Astrocyte-TurboID biotinylated proteins versus tdTomato control pull-downs from isolated mouse cortical blood vessels 24 h after LPS (1 to 198 of 594)

Mice expressing TurboID in astrocytes, or a tdTomato control, received biotin and a peripheral injection of lipopolysaccharide (LPS) 24 h before harvest to model systemic inflammation. Cortical microvessels, which retain the astrocyte endfeet wrapped around them, were isolated and biotinylated proteins captured on streptavidin beads. Enrichment over the control pull-down marks proteins labelled by astrocytic TurboID.

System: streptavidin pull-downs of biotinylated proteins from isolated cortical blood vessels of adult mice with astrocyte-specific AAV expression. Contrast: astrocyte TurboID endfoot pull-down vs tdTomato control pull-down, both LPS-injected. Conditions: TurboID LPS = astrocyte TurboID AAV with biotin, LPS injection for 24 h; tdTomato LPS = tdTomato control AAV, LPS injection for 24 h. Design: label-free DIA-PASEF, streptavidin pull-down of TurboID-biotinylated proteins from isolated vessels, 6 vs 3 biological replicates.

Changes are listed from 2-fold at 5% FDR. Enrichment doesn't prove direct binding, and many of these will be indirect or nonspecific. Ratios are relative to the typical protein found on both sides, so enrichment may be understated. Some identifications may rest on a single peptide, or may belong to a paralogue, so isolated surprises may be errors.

Of 1338 proteins compared, 594 were enriched.

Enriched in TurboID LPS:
Myo6 Unconventional myosin-VI; 17x, 6/6 agree, q=2e-05
Slc44a1 Choline transporter-like protein 1; 13x, 6/6 agree, q=0.0004
Slc1a2 Excitatory amino acid transporter 2; 11x, 6/6 agree, q=2e-05
Slc4a4 Electrogenic sodium bicarbonate cotransporter 1; 10x, 6/6 agree, q=2e-05
Scamp5 Secretory carrier-associated membrane protein 5; 9.9x, 6/6 agree, q=0.001
Pik3c2a Phosphatidylinositol 4-phosphate 3-kinase C2 domain-containing subunit alpha; 9.8x, 5/5 agree, q=2e-05
Slc6a1 Sodium- and chloride-dependent GABA transporter 1; 8.5x, 6/6 agree, q=0.0003
Stum Protein stum homolog; 7.9x, 6/6 agree, q=0.0005
Slc3a2 Amino acid transporter heavy chain SLC3A2; 7.6x, 6/6 agree, q=0.0001
Ahcyl1 S-adenosylhomocysteine hydrolase-like protein 1; 7.3x, 6/6 agree, q=2e-05
Gabra1 Gamma-aminobutyric acid receptor subunit alpha-1; 7.2x, 6/6 agree, q=0.0004
Mtch2 Mitochondrial carrier homolog 2; 7x, 6/6 agree, q=0.0005
Gabrb2 Gamma-aminobutyric acid receptor subunit beta-2; 6.8x, 6/6 agree, q=0.0001
Slc6a11 Sodium- and chloride-dependent GABA transporter 3; 6.8x, 6/6 agree, q=0.0003
Tspan2 Tetraspanin-2; 6.4x, 6/6 agree, q=0.01
Gpm6b Neuronal membrane glycoprotein M6-b; 6.3x, 6/6 agree, q=0.0005
Cadm4 Cell adhesion molecule 4; 6.1x, 6/6 agree, q=0.0004
Slc25a4 ADP/ATP translocase 1; 6x, 6/6 agree, q=0.0004
Sfxn3 Sideroflexin-3; 5.9x, 6/6 agree, q=0.0007
Arl6ip5 PRA1 family protein 3; 5.6x, 6/6 agree, q=0.0005
Slc2a1 Solute carrier family 2, facilitated glucose transporter member 1; 5.6x, 6/6 agree, q=0.001
Cldn11 Claudin-11; 5.4x, 6/6 agree, q=0.008
Sacm1l Phosphatidylinositol-3-phosphatase SAC1; 5.4x, 6/6 agree, q=0.0007
Mpc2 Mitochondrial pyruvate carrier 2; 5.3x, 6/6 agree, q=0.0003
Gria2 Glutamate receptor 2; 5.3x, 6/6 agree, q=0.0004
Dpp10 Inactive dipeptidyl peptidase 10; 5.3x, 6/6 agree, q=0.0004
Slc8a2 Sodium/calcium exchanger 2; 5.2x, 6/6 agree, q=0.0005
Epb41l2 Band 4.1-like protein 2; 5.2x, 6/6 agree, q=0.001
Lpgat1 Acyl-CoA:lysophosphatidylglycerol acyltransferase 1; 5.1x, 6/6 agree, q=0.001
Ncam1 Neural cell adhesion molecule 1; 5.1x, 6/6 agree, q=0.0005
Atp6v0c V-type proton ATPase 16 kDa proteolipid subunit c; 5.1x, 6/6 agree, q=0.006
Hsd17b12 Very-long-chain 3-oxoacyl-CoA reductase; 5x, 6/6 agree, q=0.003
Slc25a22 Mitochondrial glutamate carrier 1; 5x, 6/6 agree, q=0.002
Atp2b2 Plasma membrane calcium-transporting ATPase 2; 5x, 6/6 agree, q=0.0007
Slc25a3 Solute carrier family 25 member 3; 5x, 6/6 agree, q=0.0005
Dhx9 ATP-dependent RNA helicase A; 5x, 6/6 agree, q=0.0007
Atp6v0a1 V-type proton ATPase 116 kDa subunit a 1; 4.9x, 6/6 agree, q=0.0005
Ap2m1 AP-2 complex subunit mu; 4.9x, 6/6 agree, q=0.0003
Sv2a Synaptic vesicle glycoprotein 2A; 4.9x, 6/6 agree, q=0.0005
Sv2b Synaptic vesicle glycoprotein 2B; 4.9x, 6/6 agree, q=0.0008
Slc12a5 Solute carrier family 12 member 5; 4.9x, 6/6 agree, q=0.0004
Slc25a5 ADP/ATP translocase 2; 4.8x, 6/6 agree, q=0.001
Ctnnd2 Catenin delta-2; 4.7x, 6/6 agree, q=0.002
Atp2b1 Plasma membrane calcium-transporting ATPase 1; 4.7x, 6/6 agree, q=0.0007
Add3 Gamma-adducin; 4.6x, 6/6 agree, q=0.0004
Mtch1 Mitochondrial carrier homolog 1; 4.6x, 6/6 agree, q=0.0003
Atp1a2 Sodium/potassium-transporting ATPase subunit alpha-2; 4.6x, 6/6 agree, q=0.0007
Mgst3 Glutathione S-transferase 3, mitochondrial; 4.6x, 6/6 agree, q=0.002
Rab3a Ras-related protein Rab-3A; 4.6x, 6/6 agree, q=0.001
Acsl6 Long-chain-fatty-acid--CoA ligase 6; 4.6x, 6/6 agree, q=0.0008
Trp53i11 Tumor protein p53-inducible protein 11; 4.5x, 6/6 agree, q=0.01
Mtnd1 NADH-ubiquinone oxidoreductase chain 1; 4.5x, 6/6 agree, q=0.0007
Cltc Clathrin heavy chain 1; 4.5x, 6/6 agree, q=0.0003
Slc32a1 Vesicular inhibitory amino acid transporter; 4.5x, 6/6 agree, q=0.002
Rpn2 Dolichyl-diphosphooligosaccharide--protein glycosyltransferase subunit 2; 4.4x, 6/6 agree, q=0.004
Plp1 Myelin proteolipid protein; 4.4x, 6/6 agree, q=0.0007
Cdipt CDP-diacylglycerol--inositol 3-phosphatidyltransferase; 4.4x, 6/6 agree, q=0.01
Lgi1 Leucine-rich glioma-inactivated protein 1; 4.3x, 6/6 agree, q=0.001
Hepacam Hepatic and glial cell adhesion molecule; 4.3x, 6/6 agree, q=0.0007
Atp1a3 Sodium/potassium-transporting ATPase subunit alpha-3; 4.2x, 6/6 agree, q=0.001
Rab3b Ras-related protein Rab-3B; 4.1x, 6/6 agree, q=0.03
Atp1a1 Sodium/potassium-transporting ATPase subunit alpha-1; 4.1x, 6/6 agree, q=0.001
Prxl2a Peroxiredoxin-like 2A; 4.1x, 6/6 agree, q=0.001
Slc17a7 Vesicular glutamate transporter 1; 4x, 6/6 agree, q=0.003
Maoa Amine oxidase [flavin-containing] A; 4x, 6/6 agree, q=0.001
Sdha Succinate dehydrogenase [ubiquinone] flavoprotein subunit, mitochondrial; 4x, 6/6 agree, q=0.004
Rps27 Small ribosomal subunit protein eS27; 3.9x, 6/6 agree, q=0.004
Myo5a Unconventional myosin-Va; 3.9x, 6/6 agree, q=0.0003
Prkcb Protein kinase C beta type; 3.9x, 6/6 agree, q=0.0005
Cct8 T-complex protein 1 subunit theta; 3.9x, 6/6 agree, q=0.0004
Tm9sf2 Transmembrane 9 superfamily member 2; 3.9x, 6/6 agree, q=0.003
Adam22 Disintegrin and metalloproteinase domain-containing protein 22; 3.9x, 6/6 agree, q=0.001
Rac1 Ras-related C3 botulinum toxin substrate 1; 3.9x, 6/6 agree, q=0.001
Rheb GTP-binding protein Rheb; 3.8x, 6/6 agree, q=0.005
Slc25a12 Electrogenic aspartate/glutamate antiporter SLC25A12, mitochondrial; 3.8x, 6/6 agree, q=0.003
Rab3c Ras-related protein Rab-3C; 3.8x, 6/6 agree, q=0.001
Cntnap1 Contactin-associated protein 1; 3.8x, 6/6 agree, q=0.001
Endod1 Endonuclease domain-containing 1 protein; 3.8x, 6/6 agree, q=0.001
Rtn1 Reticulon-1; 3.8x, 6/6 agree, q=0.001
Lsmem1 Leucine-rich single-pass membrane protein 1; 3.8x, 5/5 agree, q=0.001
Add1 Alpha-adducin; 3.7x, 6/6 agree, q=0.0007
Nrxn1 Neurexin-1; 3.7x, 6/6 agree, q=0.0007
Slc17a6 Vesicular glutamate transporter 2; 3.7x, 6/6 agree, q=0.002
Ap2s1 AP-2 complex subunit sigma; 3.7x, 6/6 agree, q=0.003
Acsl1 Long-chain-fatty-acid--CoA ligase 1; 3.6x, 6/6 agree, q=0.001
Map4 Microtubule-associated protein 4; 3.6x, 6/6 agree, q=0.0007
Vdac3 Non-selective voltage-gated ion channel VDAC3; 3.6x, 6/6 agree, q=0.005
Ank2 Ankyrin-2; 3.5x, 6/6 agree, q=0.001
Mcu Calcium uniporter protein, mitochondrial; 3.5x, 6/6 agree, q=0.005
Ncam2 Neural cell adhesion molecule 2; 3.5x, 6/6 agree, q=0.003
Slc30a9 Proton-coupled zinc antiporter SLC30A9, mitochondrial; 3.5x, 6/6 agree, q=0.004
Aqp4 Aquaporin-4; 3.5x, 6/6 agree, q=0.001
Mog Myelin-oligodendrocyte glycoprotein; 3.5x, 6/6 agree, q=0.004
Gpr37l1 G-protein coupled receptor 37-like 1; 3.4x, 6/6 agree, q=0.03
Cnp 2',3'-cyclic-nucleotide 3'-phosphodiesterase; 3.4x, 6/6 agree, q=0.001
Abr Active breakpoint cluster region-related protein; 3.4x, 6/6 agree, q=0.002
Sfxn5 Sideroflexin-5; 3.4x, 6/6 agree, q=0.005
Ank1 Ankyrin-1; 3.4x, 6/6 agree, q=0.01
Unc13a Protein unc-13 homolog A; 3.4x, 6/6 agree, q=0.003

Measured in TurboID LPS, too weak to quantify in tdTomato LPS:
Slc6a6 Sodium- and chloride-dependent taurine transporter; 6/6 replicates
Farp1 FERM, ARHGEF and pleckstrin domain-containing protein 1; 6/6 replicates
Slc25a20 Mitochondrial carnitine/acylcarnitine carrier protein; 6/6 replicates
Rbm41 RNA-binding protein 41; 6/6 replicates
Plppr4 Phospholipid phosphatase-related protein type 4; 6/6 replicates
Plpp3 Phospholipid phosphatase 3; 6/6 replicates
Slc39a12 Zinc transporter ZIP12; 6/6 replicates
Tsc22d4 TSC22 domain family protein 4; 6/6 replicates
Slc27a1 Long-chain fatty acid transport protein 1; 6/6 replicates
Cldn10 Claudin-10; 6/6 replicates
Ptprd Receptor-type tyrosine-protein phosphatase delta; 6/6 replicates
Stim1 Stromal interaction molecule 1; 6/6 replicates
Dag1 Dystroglycan 1; 6/6 replicates
Preb Guanine nucleotide-exchange factor SEC12; 6/6 replicates
Mtnd4 NADH-ubiquinone oxidoreductase chain 4; 6/6 replicates
Eea1 Early endosome antigen 1; 6/6 replicates
Cacng3 Voltage-dependent calcium channel gamma-3 subunit; 6/6 replicates
Kcnj10 ATP-sensitive inward rectifier potassium channel 10; 6/6 replicates
Cacng8 Voltage-dependent calcium channel gamma-8 subunit; 6/6 replicates
Limch1 LIM and calponin homology domains-containing protein 1; 6/6 replicates
Maco1 Macoilin; 5/6 replicates
Amot Angiomotin; 6/6 replicates
Tjp2 Tight junction protein 2; 6/6 replicates
Slc44a2 Choline transporter-like protein 2; 6/6 replicates
Clmn Calmin; 6/6 replicates
Scamp4 Secretory carrier-associated membrane protein 4; 6/6 replicates
Gabrg2 Gamma-aminobutyric acid receptor subunit gamma-2; 6/6 replicates
Agpat1 1-acyl-sn-glycerol-3-phosphate acyltransferase alpha; 6/6 replicates
Atp11b Phospholipid-transporting ATPase IF; 6/6 replicates
Abcb8 Mitochondrial potassium channel ATP-binding subunit; 6/6 replicates
Spcs1 Signal peptidase complex subunit 1; 6/6 replicates
Mlec Malectin; 5/6 replicates
Dnajc11 DnaJ homolog subfamily C member 11; 6/6 replicates
Ablim2 Actin-binding LIM protein 2; 6/6 replicates
Stxbp5l Syntaxin-binding protein 5-like; 6/6 replicates
Slc6a9 Sodium- and chloride-dependent glycine transporter 1; 6/6 replicates
Hsd17b11 Estradiol 17-beta-dehydrogenase 11; 6/6 replicates
Timm44 Mitochondrial import inner membrane translocase subunit TIM44; 6/6 replicates
P2ry12 P2Y purinoceptor 12; 6/6 replicates
Slc25a1 Tricarboxylate transport protein, mitochondrial; 6/6 replicates
Agpat3 1-acyl-sn-glycerol-3-phosphate acyltransferase gamma; 6/6 replicates
Acbd5 Acyl-CoA-binding domain-containing protein 5; 6/6 replicates
Abcd3 ATP-binding cassette sub-family D member 3; 6/6 replicates
Pals2 Protein PALS2; 6/6 replicates
Cyfip1 Cytoplasmic FMR1-interacting protein 1; 6/6 replicates
Slco1c1 Solute carrier organic anion transporter family member 1C1; 6/6 replicates
Slc6a17 Sodium-dependent neutral amino acid transporter SLC6A17; 6/6 replicates
Slc7a5 Large neutral amino acids transporter small subunit 1; 6/6 replicates
Steap3 Metalloreductase STEAP3; 6/6 replicates
Lclat1 Lysocardiolipin acyltransferase 1; 6/6 replicates
Kcnj3 G protein-activated inward rectifier potassium channel 1; 6/6 replicates
Ap1s2 AP-1 complex subunit sigma-2; 5/6 replicates
Dock7 Dedicator of cytokinesis protein 7; 6/6 replicates
Eif4b Eukaryotic translation initiation factor 4B; 6/6 replicates
Atl1 Atlastin-1; 6/6 replicates
Sdhc Succinate dehydrogenase cytochrome b560 subunit, mitochondrial; 6/6 replicates
Mrs2 Magnesium transporter MRS2 homolog, mitochondrial; 6/6 replicates
Ndufa11 NADH dehydrogenase [ubiquinone] 1 alpha subcomplex subunit 11; 6/6 replicates
Slitrk2 SLIT and NTRK-like protein 2; 6/6 replicates
Fmn2 Formin-2; 6/6 replicates
Itsn1 Intersectin-1; 6/6 replicates
Plxna4 Plexin-A4; 6/6 replicates
Kcnc1 Voltage-gated potassium channel KCNC1; 6/6 replicates
Amotl1 Angiomotin-like protein 1; 6/6 replicates
Hcn2 Potassium/sodium hyperpolarization-activated cyclic nucleotide-gated channel 2; 6/6 replicates
Gna13 Guanine nucleotide-binding protein subunit alpha-13; 6/6 replicates
Neo1 Neogenin; 6/6 replicates
Prmt8 Protein arginine N-methyltransferase 8; 6/6 replicates
Cspg5 Chondroitin sulfate proteoglycan 5; 6/6 replicates
Dgke Diacylglycerol kinase epsilon; 5/6 replicates
Adcy1 Adenylate cyclase type 1; 6/6 replicates
Rab8b Ras-related protein Rab-8B; 6/6 replicates
Agfg1 Arf-GAP domain and FG repeat-containing protein 1; 6/6 replicates
Sf3b3 Splicing factor 3B subunit 3; 6/6 replicates
Egfr Epidermal growth factor receptor; 6/6 replicates
Lypla2 Acyl-protein thioesterase 2; 6/6 replicates
Dmd Dystrophin; 6/6 replicates
Mlc1 Membrane protein MLC1; 6/6 replicates
Lgi3 Leucine-rich repeat LGI family member 3; 6/6 replicates
Coro2a Coronin-2A; 6/6 replicates
Heph Hephaestin; 6/6 replicates
Tmem65 Transmembrane protein 65; 6/6 replicates
Hcn1 Potassium/sodium hyperpolarization-activated cyclic nucleotide-gated channel 1; 6/6 replicates
Prrt3 Proline-rich transmembrane protein 3; 6/6 replicates
Gng12 Guanine nucleotide-binding protein G(I)/G(S)/G(O) subunit gamma-12; 5/6 replicates
Ctnna1 Catenin alpha-1; 6/6 replicates
Itgb8 Integrin beta-8; 6/6 replicates
Gak Cyclin-G-associated kinase; 6/6 replicates
Clcn4 H(+)/Cl(-) exchange transporter 4; 6/6 replicates
Ermp1 Endoplasmic reticulum metallopeptidase 1; 6/6 replicates
Gabra4 Gamma-aminobutyric acid receptor subunit alpha-4; 6/6 replicates
Fxr1 RNA-binding protein FXR1; 5/6 replicates
Trappc9 Trafficking protein particle complex subunit 9; 6/6 replicates
Enah Protein enabled homolog; 6/6 replicates
Stt3b Dolichyl-diphosphooligosaccharide--protein glycosyltransferase subunit STT3B; 6/6 replicates
Atp9a Probable phospholipid-transporting ATPase IIA; 6/6 replicates
Erbin Erbin; 6/6 replicates
Mtarc2 Mitochondrial amidoxime reducing component 2; 6/6 replicates
Tecpr1 Tectonin beta-propeller repeat-containing protein 1; 6/6 replicates

Astrocyte membrane transporters are prominent, including Slc1a2, Slc4a4, Slc6a11, Slc39a12 and Slc27a1, with endfoot proteins Dag1, Cldn10 and Plpp3 detected only with TurboID. GABA and AMPA receptor subunits (Gabra1, Gabrb2, Gria2) and oligodendrocyte proteins Cldn11 and Tspan2 also appear, so the vessel preparations likely retain some neighbouring parenchyma or non-endfoot astrocyte processes. Both sides received LPS, so the list shows what is labelled at the vessel under inflammation, not what LPS changed.